RNPEP Leuk-A4-hydro_C domain-containing protein, Callithrix jacchus [F7AZD9]

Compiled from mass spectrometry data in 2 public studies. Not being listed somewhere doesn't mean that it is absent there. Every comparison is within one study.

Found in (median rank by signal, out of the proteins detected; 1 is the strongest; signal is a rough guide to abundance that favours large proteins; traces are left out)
- testis [#360 of 2500 (1 study)]
- testicular peritubular cells [#1400 of 2200 (1 study)]

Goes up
- bleomycin (25 µg/ml, 24 h, analysed after 10 days) vs DMSO vehicle [immortalized marmoset testicular peritubular cells (iMKTPC) in culture]: 1.9× (n=4)